# SAOUHSC_00605 N-acetyltransferase domain-containing protein, Staphylococcus aureus [Q2G0G4]

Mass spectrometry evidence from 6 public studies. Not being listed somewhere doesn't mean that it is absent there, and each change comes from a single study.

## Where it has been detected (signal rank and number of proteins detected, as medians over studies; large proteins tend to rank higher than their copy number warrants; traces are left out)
cultured cells [no. 670 of 1500 (5 studies, 560 to 860)]

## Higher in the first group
monensin-resistant mutant 2 vs susceptible parent strain [Staphylococcus aureus USA300 JE2 strains grown in Mueller-Hinton broth]: 1.5× (n=2)
monensin-resistant mutant 4 vs susceptible parent strain [Staphylococcus aureus USA300 JE2 strains grown in Mueller-Hinton broth]: 1.4× (n=2)